**Mitochondrial import inner membrane translocase subunit Tim10 B (TIMM10B), Homo sapiens**

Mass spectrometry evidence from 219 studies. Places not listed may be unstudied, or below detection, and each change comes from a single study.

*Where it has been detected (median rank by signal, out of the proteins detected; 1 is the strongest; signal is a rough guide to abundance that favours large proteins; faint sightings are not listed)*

* blastocyst — #720 of 5800 (1 study)
* HBEC3-KT cells — #1500 of 4600 (1 study)
* iPSC-derived macrophages — #2400 of 9100 (1 study)
* NCI-H660 cells — #2600 of 9500 (1 study)
* induced hepatocytes — #2100 of 5900 (1 study)
* intestine — #1500 of 2600 (1 study)
* LNCaP cells — #2600 of 7600 (2 studies, 2500 to 2600)
* Panc-1 cells — #2900 of 7800 (3 studies, 2700 to 5500)
* left ventricle myocardium — #1800 of 2800 (1 study)
* VL-17A cells — #2600 of 6100 (1 study)
* MD55A3 cells — #2900 of 7700 (1 study)
* mobilized peripheral blood CD34+ cells — #3000 of 8300 (1 study)
* double-positive cells — #2500 of 5800 (1 study)
* telencephalic organoids — #2600 of 5900 (1 study)
* OV231 cells — #2900 of 7200 (1 study)
* neurons — #2600 of 5800 (1 study)
* leukemic stem/progenitor cells — #3000 of 7800 (1 study)
* skin organoid epidermis — #2900 of 7100 (1 study)
* interventricular septum — #2600 of 5400 (1 study)
* A549 cells (Homo sapiens with Human adenovirus C serotype 5) — #2600 of 5600 (1 study)
* MEG-01 cells — #3000 of 7400 (1 study)
* MCF7 cells — #3200 of 7800 (7 studies, 1400 to 5800)
* Purkinje cells — #2100 of 3400 (1 study)
* RH36 cells — #2400 of 4300 (1 study)
* T47D cells — #2900 of 5900 (1 study)
* iPSC-derived cardiomyocytes — #3500 of 8500 (2 studies, 2800 to 4200)
* iPSC-derived dopaminergic neurons — #3600 of 8800 (1 study)
* BT40 cells — #2600 of 4600 (1 study)
* mammary xenograft tumor (Homo sapiens with Mus musculus) — #3400 of 8100 (1 study)
* SUM159PT cells — #3000 of 6000 (2 studies, 2300 to 3600)
* MV4-11 cells — #3300 of 7400 (3 studies, 2800 to 3600)
* Merkel cell carcinoma xenograft tumor (Homo sapiens with Mus musculus) — #4000 of 11000 (1 study)
* cerebral cortex — #2900 of 5500 (1 study)
* lung adenocarcinoma cells — #3300 of 7100 (2 studies, 1900 to 4700)
* induced neurons — #3400 of 7600 (1 study)
* MelJuSo cells — #3200 of 6700 (1 study)
* Flp-In 293 cells — #3500 of 7700 (1 study)
* hepatocytes — #2800 of 4800 (2 studies, 2500 to 3000)
* OVCAR-3 cells — #3700 of 8700 (2 studies, 3000 to 4500)
* MFM223 and MDA-MB-231 cells — #3400 of 6900 (1 study)
* monocyte-derived macrophages — #3100 of 5800 (3 studies, 2900 to 4000)
* substantia nigra — #2900 of 5000 (2 studies, 2700 to 3200)
* PC-3 cells — #3600 of 7600 (3 studies, 2600 to 5200)
* neural progenitor cells — #3400 of 6700 (2 studies, 3200 to 3700)
* KMS-34 cells — #2900 of 4700 (1 study)
* KM12 cells — #3500 of 6700 (1 study)
* luminal progenitor cells — #3200 of 5800 (1 study)
* A2780 cells — #3700 of 7300 (1 study)
* HL-60 cells — #3200 of 5600 (2 studies, 2600 to 3800)
* temporal artery — #2800 of 4200 (1 study)
* H460 cells — #3500 of 6500 (1 study)
* 143B cells — #2900 of 4500 (1 study)
* prostate cancer organoids — #3700 of 7100 (1 study)
* MDA-MB-231 cells — #4200 of 9300 (3 studies, 3000 to 6200)
* bone marrow plasma cells — #3100 of 4900 (2 studies, 2200 to 4000)
* HAP1 cells — #3900 of 8100 (2 studies, 3900 to 4000)
* colon — #3100 of 4800 (1 study)
* occipital artery — #2900 of 4200 (1 study)
* PEO1 cells — #3600 of 6300 (1 study)
* HepG2 cells — #4100 of 8200 (5 studies, 2700 to 5800)
* SK-N-BE(2)-C cells — #3100 of 4700 (1 study)
* HMy2.C1R cells — #4000 of 7700 (1 study)
* HEK293T cells — #3900 of 7200 (11 studies, middle half 3800 to 5000)
* EBC-1 cells — #3300 of 5000 (2 studies, 1900 to 4600)
* hippocampus — #3200 of 4700 (2 studies, 2800 to 3600)
* memory T cells — #3500 of 5500 (1 study)
* K562 cells — #4100 of 7700 (5 studies, 2900 to 5700)
* Huh7 cells — #4500 of 9000 (4 studies, 1800 to 5800)
* pancreas — #3500 of 5400 (2 studies, 3000 to 4000)
* urothelial cells — #4100 of 7500 (1 study)
* OPM-2 cells — #4300 of 8100 (1 study)
* urothelial cells (Homo sapiens with BK polyomavirus) — #4100 of 7500 (1 study)
* CA1 region of hippocampus — #3500 of 5300 (1 study)
* A549 cells — #4100 of 7400 (9 studies, middle half 3500 to 5200)
* perirhinal cortex — #3400 of 4900 (1 study)
* colorectal tumor — #4800 of 10000 (1 study)
* HT-29 cells — #4600 of 9100 (3 studies, 2500 to 6100)
* RD cells — #4300 of 7700 (2 studies, 2900 to 5700)
* proximal tubular epithelial cells — #3900 of 6400 (1 study)
* GSC456 glioblastoma stem cells — #4100 of 7000 (1 study)
* peripheral blood leukemia cells — #3600 of 5500 (1 study)
* HEK293 cells — #4500 of 8200 (12 studies, middle half 4200 to 5000)
* right atrium — #3600 of 5300 (1 study)
* frontal cortex — #3700 of 5500 (2 studies, 2800 to 4600)
* low-grade serous ovarian carcinoma cell lines — #3700 of 5500 (1 study)
* CD34+ hematopoietic stem/progenitor cells — #4200 of 7000 (1 study)
* medulloblastoma tumor — #4600 of 8300 (1 study)
* LP-1 cells — #4500 of 8100 (1 study)
* MM.1S cells — #4200 of 7000 (3 studies, 3700 to 5000)
* HEL cells — #3700 of 5500 (1 study)
* kidney tubulointerstitium — #4200 of 6800 (1 study)
* 1321N1 cells — #5300 of 11000 (1 study)
* SW480 cells — #4600 of 8200 (4 studies, 3300 to 5600)
* induced pluripotent stem cells — #4500 of 7800 (6 studies, 2200 to 5500)
* peripheral blood AML blasts — #3800 of 5500 (1 study)
* N/TERT-1 keratinocytes — #4200 of 6900 (1 study)
* QBI-293 cells — #4200 of 7000 (1 study)
* dermal fibroblasts — #3900 of 5900 (1 study)
* K029A cells — #4200 of 6600 (1 study)
* SH-SY5Y cells — #4900 of 9000 (6 studies, 2300 to 6200)
* SW620 cells — #4600 of 7900 (1 study)
* medulloblastoma — #4600 of 7700 (2 studies, 4500 to 4600)
* U2OS cells — #4900 of 8700 (3 studies, 3600 to 5200)
* Jurkat cells — #4700 of 8000 (4 studies, 3400 to 5200)
* cervical squamous cell carcinoma cells — #4200 of 6300 (1 study)
* mesenchymal stem cells — #4500 of 7200 (2 studies, 4400 to 4600)
* HCT116 cells — #4900 of 8300 (1 study)
* TEX cells — #4500 of 6800 (1 study)
* DLD-1 cells — #5200 of 9300 (2 studies, 4900 to 5600)
* AML cells — #4400 of 6600 (1 study)
* fibroblasts — #4800 of 7500 (2 studies, 4500 to 5000)
* renal proximal tubular epithelial cells — #4800 of 7500 (1 study)
* MDA-MB-468 cells — #5800 of 11000 (1 study)
* cardiac organoids — #4500 of 6600 (1 study)
* CD4+ T cells — #4900 of 7700 (1 study)
* cerebral organoids — #5000 of 7800 (1 study)
* OV81.2 cells — #4800 of 7200 (1 study)
* pancreatic neuroendocrine neoplasm — #4700 of 7000 (1 study)
* iPSC-derived neurons — #4600 of 6600 (1 study)
* SK-N-BE(2) cells — #4900 of 7600 (1 study)
* embryonic stem cells — #4900 of 7300 (2 studies, 3500 to 6400)
* ovarian tumor — #5400 of 8900 (1 study)
* THP-1 cells — #4900 of 7100 (1 study)
* renal proximal tubular epithelial cells (Homo sapiens with BK polyomavirus) — #5000 of 7500 (1 study)
* fibroblasts (Homo sapiens with Murine respirovirus) — #5000 of 7300 (1 study)
* RKO cells — #4900 of 7000 (1 study)
* LS180 cells — #6100 of 11000 (1 study)
* articular chondrocytes — #5000 of 7200 (1 study)
* HEK293 Flp-In cells — #5400 of 8400 (1 study)
* A549 cells (Homo sapiens with Influenza A virus) — #5600 of 8800 (2 studies, 5000 to 6200)
* prostate cancer cells — #5500 of 8400 (2 studies, 4400 to 6600)
* kidney tubular epithelial cells — #5800 of 9200 (1 study)
* HFFF-TERT fibroblasts (Homo sapiens with Human betaherpesvirus 5) — #5400 of 7800 (1 study)
* A375 cells — #5500 of 8000 (3 studies, 2000 to 5600)
* cardiac endothelial cells — #5800 of 8400 (1 study)
* KCNR cells — #5900 of 8700 (1 study)
* HT-1080 cells — #6000 of 8900 (1 study)
* MAST109 cells — #6000 of 8700 (1 study)
* SK-MEL-28 cells — #6900 of 11000 (1 study)

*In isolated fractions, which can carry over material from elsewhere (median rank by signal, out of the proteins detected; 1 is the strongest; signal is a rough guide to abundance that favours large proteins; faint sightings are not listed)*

* HEK293 cells, mitochondria — #580 of 4500 (2 studies, 400 to 770)
* K562 cells, mitochondria insoluble fraction — #470 of 2700 (1 study)
* HEK293T cells, mitochondria — #590 of 2700 (2 studies, 510 to 670)
* MDA-MB-231 cells, membranes — #1200 of 4300 (1 study)
* neuroblastoma xenograft, plasma membrane — #1300 of 4500 (1 study)

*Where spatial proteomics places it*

* mitochondrion — Flp-In 293 cells, MRC-5 cells, fibroblasts, U2OS cells, HEK293 cells, THP-1 cells, A549 cells

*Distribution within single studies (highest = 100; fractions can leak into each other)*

* hepatocytes 100, Kupffer cells 27, hepatic stellate cells 17, liver sinusoidal endothelial cells 16
* fractions of MDA-MB-231 cells: motile vesicles 100, blebbisomes 83, large extracellular vesicles 27

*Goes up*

* human A375 melanoma cells | vemurafenib (24 h) vs untreated | 1.7x (n=3)
* human HCT116 cells with auxin-inducible degron-tagged UPF1 | auxin-induced UPF1 depletion (18 h) vs DMSO | 1.8x (n=5)
* human HEK293 wild-type cells | hypoxia (1% O2, 1 week) vs normoxia (21% O2) | 1.8x (n=3)
* human HEK293T cells | CerS6-Flag transfection vs empty vector | 2x (n=4)
* human HEK293T cells | chronic heat stress 39 °C for 1 day vs 37 °C, wild type | 1.7x (n=3)
* human HMC3 microglial cells | narciclasine (24 h) vs DMSO | 1.9x (n=3)
* human HMC3 microglial cells | Torin2 (24 h) vs DMSO | 2x (n=3)
* human iPSC-derived cardiomyocytes | day 60 vs day 5 of maturation, wild type | 23x (n=3)
* human Ff-I01 iPSCs differentiated into hepatocyte-like cells in 2D culture | day 7 of differentiation vs day 0 iPSCs | 1.6x (n=3)
* human Ff-I01 iPSCs differentiated into hepatocyte-like cells in 2D culture | day 11 of differentiation vs day 0 iPSCs | 1.4x (n=3)
* human Ff-I01 iPSCs differentiated into hepatocyte-like cells in 2D culture | day 13 of differentiation vs day 0 iPSCs | 1.9x (n=3)
* human Ff-I01 iPSCs differentiated into hepatocyte-like cells in 2D culture | day 17 of differentiation vs day 0 iPSCs | 4x (n=2)
* human Ff-I01 iPSCs differentiated into hepatocyte-like cells in 2D culture | day 21 of differentiation vs day 0 iPSCs | 2.8x (n=3)
* human K562 leukemia cells | CDS2 knockout vs control sgRNA | 1.7x (n=4)
* human MM.1S multiple myeloma cells | E14 (1 µM, 18 h) vs DMSO | 1.7x (n=4)
* human NB1 neuroblastoma cells | ALKAL2 with lorlatinib vs ALKAL2 alone, 24 h | 1.4x (n=2)
* human OMM2.5 uveal melanoma cells expressing Cas9 with a doxycycline-inducible CDS2 sgRNA | doxycycline-induced CDS2 knockout vs DMSO vehicle | 1.5x (n=3)
* pancreatic cells differentiated in vitro from human embryonic stem cell line HUES8 | day 59 duct-like organoids vs day 13 pancreatic progenitors | 1.4x (n=3)
* human PaTu-8902 pancreatic cancer cells | 500 nM brequinar (7 days) vs DMSO | 1.3x (n=3)
* human PaTu-8902 pancreatic cancer cells | 5 uM brequinar (7 days) vs DMSO | 2.2x (n=3)
* human SH-SY5Y neuroblastoma cells | differentiation for 10 days vs undifferentiated, wild type | 1.5x (n=3)
* PMA-differentiated human THP-1 macrophages vs human THP-1 cells | PMA-differentiated M0 macrophages vs undifferentiated THP-1 monocytes | 2x (n=3)
* human U937 promonocytic cells | DON plus prostratin vs untreated | 1.3x (n=3)
* human umbilical vein endothelial cells (HUVEC) cultured under flow or static conditions | laminar vs oscillatory shear stress | 2.3x (n=4)

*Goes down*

* human A375 melanoma cells | riboflavin-deficient vs 1 µM riboflavin medium, 96 h | 1.8x (n=5)
* human A375 melanoma cells | riboflavin-deficient vs 1 µM riboflavin medium, 144 h | 2.9x (n=5)
* human acute myeloid leukaemia cells | TGS1 knockdown vs control shRNA | 2.1x (n=3)
* cultured human cells | covalent PIN1 inhibitor CL41 vs DMSO | 1.3x (n=2)
* cultured human cells | covalent PIN1 inhibitor CL71 vs DMSO | 1.3x (n=2)
* embryoid bodies differentiated from human HS980 embryonic stem cells vs human HS980 embryonic stem cells | embryoid body differentiation vs undifferentiated stem cells | 1.7x (n=3)
* human HEK293 cells | COX6B1 knockout vs wild type | 1.9x (n=3)
* AIFM1 complex size-exclusion fractions (100-200 kDa) of lysates from human HEK293T cells | AIFM1 knockout vs wild type | quantified only in Wild type (n=4)
* human HepG2 hepatoma cells | diclofenac vs DMSO vehicle | 1.8x (n=3)
* human HepG2 cells | PRMT6 knockout vs none, both in JMJD5 knockout cells | 1.6x (n=3)
* human hiPSC-derived Ngn2-induced neurons vs human hiPSCs | Ngn2-induced neurons (18 days) vs hiPSCs | 3.8x (n=2)
* H9 human embryonic stem cells differentiating into induced neurons by NGN2 induction | day 1 vs day 0 of neuronal differentiation | 1.9x (n=2)
* H9 human embryonic stem cells differentiating into induced neurons by NGN2 induction | day 2 vs day 0 of neuronal differentiation | 1.8x (n=2)
* H9 human embryonic stem cells differentiating into induced neurons by NGN2 induction | day 8 vs day 0 of neuronal differentiation | 2.6x (n=2)
* H9 human embryonic stem cells differentiating into induced neurons by NGN2 induction | day 10 vs day 0 of neuronal differentiation | 2.6x (n=2)
* H9 human embryonic stem cells differentiating into induced neurons by NGN2 induction | day 12 vs day 0 of neuronal differentiation | 2.1x (n=2)
* human high-grade serous ovarian cancer cells | BCL2 inhibitor (72 h) vs DMSO | 2.5x (n=3)
* human PaTu-8902 pancreatic cancer cells | 500 nM brequinar (24 h) vs DMSO | 1.3x (n=3)
* full-thickness skin biopsies from leg wounds of healthy older adults | 2 days after wounding vs 1 day after wounding | 1.4x (n=14)
* full-thickness skin biopsies from leg wounds of healthy older adults | 7 days after wounding vs 1 day after wounding | 1.4x (n=14)
* human U251 glioblastoma cells under continuous temozolomide treatment | temozolomide for 6 days vs untreated | 2.6x (n=5)

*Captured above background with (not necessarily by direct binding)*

* anti-Drp1 nanotrap and GFP-Trap pull-downs from soluble lysates of human HEK293 cells | Drp1 nanotrap D63 pull-down vs GFP-Trap control | quantified only in D63 nanotrap (n=3)
* anti-FLAG pull-downs of mitochondria from human HEK293 Flp-In T-REx cells | FLAG-TOM20 pull-down vs control pull-down | 2.9x (n=4)
* anti-FLAG pull-downs from mitochondria of human HEK293T cells | TOMM22-FLAG pull-down vs empty vector pull-down | 2.2x (n=4)
* anti-FLAG pull-downs from mitochondria of human HEK293T cells | TOMM22-FLAG pull-down vs empty vector pull-down, both after tBu-PhoX crosslinking | 6.8x (n=5)
* anti-His pull-downs from human HEK293T Flp-In T-REx cells after DSP cross-linking and digitonin lysis | AFG3L2-His pull-down vs cells without His-tagged bait | 13x (n=4)
* anti-His pull-downs from human HEK293T Flp-In T-REx cells after DSP cross-linking and digitonin lysis | AFG3L2 E408Q-His pull-down vs cells without His-tagged bait | 11x (n=4)

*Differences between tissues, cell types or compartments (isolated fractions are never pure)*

* Homo sapiens CD4+ T cells | membrane/organelle fraction vs cytosol, resting cells | 3.3x higher (n=3)
* Homo sapiens | hepatic stellate cells vs hepatocytes | 5.5x lower (n=3)
* Homo sapiens | liver sinusoidal endothelial cells vs hepatocytes | 5.4x lower (n=3)
* extracellular vesicles from human MDA-MB-231 breast cancer cells | MoVes vs small EVs | quantified only in MoVes (n=3)
* Homo sapiens | hSYN1::dTomato+ neurons vs SOX2::EGFP+ progenitors at day 90 | 1.4x higher (n=3)
* Homo sapiens skeletal muscle | type II vs type I fibers, before training | 8.3x higher (n=12)